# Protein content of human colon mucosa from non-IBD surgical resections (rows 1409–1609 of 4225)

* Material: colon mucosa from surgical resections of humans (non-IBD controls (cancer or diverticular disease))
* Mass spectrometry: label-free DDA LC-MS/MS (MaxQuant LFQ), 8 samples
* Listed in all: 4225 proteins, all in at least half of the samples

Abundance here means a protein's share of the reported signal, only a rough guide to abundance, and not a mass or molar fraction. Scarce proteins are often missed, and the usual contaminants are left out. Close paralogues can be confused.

gene_name,accession,name,amount (ppm)
PHPT1,Q9NRX4,14 kDa phosphohistidine phosphatase,73
AGT,P01019,Angiotensinogen,73
DNAJC8,O75937,DnaJ homolog subfamily C member 8,73
PICALM,Q13492,Phosphatidylinositol-binding clathrin assembly protein,73
ELOB,Q15370,Elongin-B,73
PPM1A,P35813,Protein phosphatase 1A,73
M6PR,P20645,Cation-dependent mannose-6-phosphate receptor,73
PABPN1,Q86U42,Polyadenylate-binding protein 2,73
SBDS,Q9Y3A5,Ribosome maturation protein SBDS,72
TMEM205,Q6UW68,Transmembrane protein 205,72
RBM25,P49756,RNA-binding protein 25,72
EPS8L2,Q9H6S3,Epidermal growth factor receptor kinase substrate 8-like protein 2,72
IDH3G,P51553,"Isocitrate dehydrogenase [NAD] subunit gamma, mitochondrial",72
NDUFC2,O95298,NADH dehydrogenase [ubiquinone] 1 subunit C2,72
VAMP2,P63027,Vesicle-associated membrane protein 2,72
RPL38,P63173,Large ribosomal subunit protein eL38,71
SERPINF2,P08697,Alpha-2-antiplasmin,71
TBL2,Q9Y4P3,Transducin beta-like protein 2,71
ACOT1/ACOT2,Q86TX2,Acyl-coenzyme A thioesterase 1,71
TIMM44,O43615,Mitochondrial import inner membrane translocase subunit TIM44,71
SPAG9,O60271,C-Jun-amino-terminal kinase-interacting protein 4,71
PSMD8,P48556,26S proteasome non-ATPase regulatory subunit 8,71
COMT,P21964,Catechol O-methyltransferase,71
EPHX2,P34913,Bifunctional epoxide hydrolase 2,71
IL16,Q14005,Pro-interleukin-16,71
ALDH16A1,Q8IZ83,Aldehyde dehydrogenase family 16 member A1,71
SNRPB2,P08579,U2 small nuclear ribonucleoprotein B'',70
PLS3,P13797,Plastin-3,70
CORO7,P57737,Coronin-7,70
AGMAT,Q9BSE5,"Guanidino acid hydrolase, mitochondrial",70
HIBADH,P31937,"3-hydroxyisobutyrate dehydrogenase, mitochondrial",70
EIF3D,O15371,Eukaryotic translation initiation factor 3 subunit D,70
STX12,Q86Y82,Syntaxin-12,70
UGT1A10,Q9HAW8,UDP-glucuronosyltransferase 1A10,70
HNRNPA0,Q13151,Heterogeneous nuclear ribonucleoprotein A0,70
IGHG4,P01861,Immunoglobulin heavy constant gamma 4,70
CEACAM5,P06731,Cell adhesion molecule CEACAM5,70
MAGT1,Q9H0U3,Dolichyl-diphosphooligosaccharide--protein glycosyltransferase subunit MAGT1,69
HNRNPUL1,Q9BUJ2,Heterogeneous nuclear ribonucleoprotein U-like protein 1,69
EIF5B,O60841,Eukaryotic translation initiation factor 5B,69
EPS8L3,Q8TE67,Epidermal growth factor receptor kinase substrate 8-like protein 3,69
NDUFS4,O43181,"NADH dehydrogenase [ubiquinone] iron-sulfur protein 4, mitochondrial",69
RELA,Q04206,Transcription factor p65,69
GTF2I,P78347,General transcription factor II-I,69
PGM3,O95394,Phosphoacetylglucosamine mutase,69
CMAS,Q8NFW8,N-acylneuraminate cytidylyltransferase,69
BCL2L15,Q5TBC7,Bcl-2-like protein 15,69
HGS,O14964,Hepatocyte growth factor-regulated tyrosine kinase substrate,69
SPR,P35270,Sepiapterin reductase,69
HTATIP2,Q9BUP3,Protein HTATIP2,69
EIF3F,O00303,Eukaryotic translation initiation factor 3 subunit F,68
ZNF207,O43670,BUB3-interacting and GLEBS motif-containing protein ZNF207,68
CYGB,Q8WWM9,Cytoglobin,68
LIMS1,P48059,LIM and senescent cell antigen-like-containing domain protein 1,68
PSMD7,P51665,26S proteasome non-ATPase regulatory subunit 7,68
TMSB4X,P62328,Thymosin beta-4,68
PLP2,Q04941,Proteolipid protein 2,68
LLGL2,Q6P1M3,LLGL scribble cell polarity complex component 2,68
CPSF6,Q16630,Cleavage and polyadenylation specificity factor subunit 6,68
FHL2,Q14192,Four and a half LIM domains protein 2,68
IPO7,O95373,Importin-7,68
HSPA2,P54652,Heat shock-related 70 kDa protein 2,68
NDUFB9,Q9Y6M9,NADH dehydrogenase [ubiquinone] 1 beta subcomplex subunit 9,68
SUPT16H,Q9Y5B9,FACT complex subunit SPT16,68
STK24,Q9Y6E0,Serine/threonine-protein kinase 24,68
TSPO,P30536,Translocator protein,68
DNAJC3,Q13217,DnaJ homolog subfamily C member 3,68
PSMD5,Q16401,26S proteasome non-ATPase regulatory subunit 5,67
MYO5B,Q9ULV0,Unconventional myosin-Vb,67
ATP6V1E1,P36543,V-type proton ATPase subunit E 1,67
PRKACB,P22694,cAMP-dependent protein kinase catalytic subunit beta,67
MGLL,Q99685,Monoglyceride lipase,67
QSOX1,O00391,Sulfhydryl oxidase 1,67
OLFML1,Q6UWY5,Olfactomedin-like protein 1,67
CKAP5,Q14008,Cytoskeleton-associated protein 5,67
BZW1,Q7L1Q6,eIF5-mimic protein 2,67
AP3D1,O14617,AP-3 complex subunit delta-1,67
ANXA3,P12429,Annexin A3,67
SNRPD1,P62314,Small nuclear ribonucleoprotein Sm D1,67
SRP9,P49458,Signal recognition particle 9 kDa protein,66
ENSP00000229416,ENSP00000229416,,66
ENSP00000456222,ENSP00000456222,,66
ACP1,P24666,Low molecular weight phosphotyrosine protein phosphatase,66
KRAS,P01116,GTPase KRas,66
AFDN,P55196,Afadin,66
GOLGA3,Q08378,Golgin subfamily A member 3,66
DNPH1,O43598,5-hydroxymethyl-dUMP N-hydrolase,66
CCDC47,Q96A33,PAT complex subunit CCDC47,66
PPP3CA,Q08209,Protein phosphatase 3 catalytic subunit alpha,66
GOLGA4,Q13439,Golgin subfamily A member 4,66
GORASP2,Q9H8Y8,Golgi reassembly-stacking protein 2,66
ARF6,P62330,ADP-ribosylation factor 6,66
DNAJA2,O60884,DnaJ homolog subfamily A member 2,65
RANGAP1,P46060,Ran GTPase-activating protein 1,65
ALAD,P13716,Delta-aminolevulinic acid dehydratase,65
PSMD12,O00232,26S proteasome non-ATPase regulatory subunit 12,65
DDX21,Q9NR30,Nucleolar RNA helicase 2,65
PBLD,P30039,Phenazine biosynthesis-like domain-containing protein,65
HACD3,Q9P035,Very-long-chain (3R)-3-hydroxyacyl-CoA dehydratase 3,65
L1CAM,P32004,Neural cell adhesion molecule L1,65
FKBP5,Q13451,Peptidyl-prolyl cis-trans isomerase FKBP5,64
HINT2,Q9BX68,Adenosine 5'-monophosphoramidase HINT2,64
BIN1,O00499,Myc box-dependent-interacting protein 1,64
ECI2,O75521,Enoyl-CoA delta isomerase 2,64
ACADSB,P45954,"Short/branched chain specific acyl-CoA dehydrogenase, mitochondrial",64
SARNP,P82979,SAP domain-containing ribonucleoprotein,64
ABCF1,Q8NE71,ATP-binding cassette sub-family F member 1,64
HPRT1,P00492,Hypoxanthine-guanine phosphoribosyltransferase,64
DYNC1LI1,Q9Y6G9,Cytoplasmic dynein 1 light intermediate chain 1,64
APPL1,Q9UKG1,DCC-interacting protein 13-alpha,64
ENSP00000353094,ENSP00000353094,,64
UGT2A3,Q6UWM9,UDP-glucuronosyltransferase 2A3,64
LMOD1,P29536,Leiomodin-1,64
DLG1,Q12959,Disks large homolog 1,64
ENSP00000421922,ENSP00000421922,,64
TAP2,Q03519,Antigen peptide transporter 2,64
STT3B,Q8TCJ2,Dolichyl-diphosphooligosaccharide--protein glycosyltransferase subunit STT3B,63
CASP6,P55212,Caspase-6,63
FKBP2,P26885,Peptidyl-prolyl cis-trans isomerase FKBP2,63
PPM1G,O15355,Protein phosphatase 1G,63
TMEM109,Q9BVC6,Voltage-gated monoatomic cation channel TMEM109,63
STAB1,Q9NY15,Stabilin-1,63
MACROH2A2,Q9P0M6,Core histone macro-H2A.2,63
SRRM2,Q9UQ35,Serine/arginine repetitive matrix protein 2,63
GMPPA,Q96IJ6,Mannose-1-phosphate guanylyltransferase regulatory subunit alpha,63
AK4,P27144,"Adenylate kinase 4, mitochondrial",63
GAA,P10253,Lysosomal alpha-glucosidase,63
MAP2K2,P36507,Dual specificity mitogen-activated protein kinase kinase 2,63
ARF5,P84085,ADP-ribosylation factor 5,63
ROCK1,Q13464,Rho-associated protein kinase 1,63
BAG6,P46379,Large proline-rich protein BAG6,63
NIT2,Q9NQR4,Omega-amidase NIT2,62
PMPCA,Q10713,Mitochondrial-processing peptidase subunit alpha,62
SLK,Q9H2G2,STE20-like serine/threonine-protein kinase,62
CD151,P48509,CD151 antigen,62
PPP1R1B,Q9UD71,Protein phosphatase 1 regulatory subunit 1B,62
SLC44A1,Q8WWI5,Choline transporter-like protein 1,62
PSMB9,P28065,Proteasome subunit beta type-9,62
LRG1,P02750,Leucine-rich alpha-2-glycoprotein,62
BASP1,P80723,Brain acid soluble protein 1,62
PRMT5,O14744,Protein arginine N-methyltransferase 5,62
SART3,Q15020,"Spliceosome associated factor 3, U4/U6 recycling protein",62
LSM8,O95777,U6 snRNA-associated Sm-like protein LSm8,61
ABCD3,P28288,ATP-binding cassette sub-family D member 3,61
CCDC158,Q5M9N0,Coiled-coil domain-containing protein 158,61
PCK1,P35558,"Phosphoenolpyruvate carboxykinase, cytosolic [GTP]",61
SERPIND1,P05546,Heparin cofactor 2,61
HNMT,P50135,Histamine N-methyltransferase,61
MRPS27,Q92552,Small ribosomal subunit protein mS27,61
CA4,P22748,Carbonic anhydrase 4,61
CROCC,Q5TZA2,Rootletin,61
VTA1,Q9NP79,Vacuolar protein sorting-associated protein VTA1 homolog,61
BDH2,Q9BUT1,Dehydrogenase/reductase SDR family member 6,61
LANCL1,O43813,Glutathione S-transferase LANCL1,61
UBE2D3,P61077,Ubiquitin-conjugating enzyme E2 D3,61
TNPO1,Q92973,Transportin-1,61
IFI16,Q16666,Gamma-interferon-inducible protein 16,61
RAB5B,P61020,Ras-related protein Rab-5B,61
SMTN,P53814,Smoothelin,60
NDUFS8,O00217,"NADH dehydrogenase [ubiquinone] iron-sulfur protein 8, mitochondrial",60
GOLGA2,Q08379,Golgin subfamily A member 2,60
NIPSNAP2,O75323,Protein NipSnap homolog 2,60
SPINT1,O43278,Kunitz-type protease inhibitor 1,60
GM2A,P17900,Ganglioside GM2 activator,60
TGOLN2,O43493,Trans-Golgi network integral membrane protein 2,60
DFFA,O00273,DNA fragmentation factor subunit alpha,60
GRPEL1,Q9HAV7,"GrpE protein homolog 1, mitochondrial",60
HCLS1,P14317,Hematopoietic lineage cell-specific protein,59
ARFGEF1,Q9Y6D6,Brefeldin A-inhibited guanine nucleotide-exchange protein 1,59
SNRPB/SNRPN,P14678,Small nuclear ribonucleoprotein-associated proteins B and B',59
AP1M1,Q9BXS5,AP-1 complex subunit mu-1,59
EIF3J,O75822,Eukaryotic translation initiation factor 3 subunit J,59
RDH11,Q8TC12,Retinol dehydrogenase 11,59
SEC23IP,Q9Y6Y8,SEC23-interacting protein,59
GLO1,Q04760,Lactoylglutathione lyase,59
RAB8A,P61006,Ras-related protein Rab-8A,59
CAB39,Q9Y376,Calcium-binding protein 39,59
GLRX3,O76003,Glutaredoxin-3,59
CSK,P41240,Tyrosine-protein kinase CSK,59
IGFBP2,P18065,Insulin-like growth factor-binding protein 2,59
COPS4,Q9BT78,COP9 signalosome complex subunit 4,59
DGLUCY,Q7Z3D6,"D-glutamate cyclase, mitochondrial",59
IGHV3-72,A0A0B4J1Y9,Immunoglobulin heavy variable 3-72,58
GAP43,P17677,Neuromodulin,58
COA3,Q9Y2R0,"Cytochrome c oxidase assembly factor 3 homolog, mitochondrial",58
SYPL1,Q16563,Synaptophysin-like protein 1,58
GBP1,P32455,Guanylate-binding protein 1,58
MAN2A1,Q16706,Alpha-mannosidase 2,58
LNPEP,Q9UIQ6,Leucyl-cystinyl aminopeptidase,58
GFM1,Q96RP9,"Elongation factor G, mitochondrial",58
KGD4,P82909,Alpha-ketoglutarate dehydrogenase component 4,58
ZC3HAV1,Q7Z2W4,Zinc finger CCCH-type antiviral protein 1,58
MGST2,Q99735,Microsomal glutathione S-transferase 2,58
PKP3,Q9Y446,Plakophilin-3,58
RBM14,Q96PK6,RNA-binding protein 14,58
GNAO1,P09471,Guanine nucleotide-binding protein G(o) subunit alpha,58
CCDC6,Q16204,Coiled-coil domain-containing protein 6,57
OXSR1,O95747,Serine/threonine-protein kinase OSR1,57
HDHD3,Q9BSH5,Haloacid dehalogenase-like hydrolase domain-containing protein 3,57
CIAPIN1,Q6FI81,Anamorsin,57
SUMF2,Q8NBJ7,Inactive C-alpha-formylglycine-generating enzyme 2,57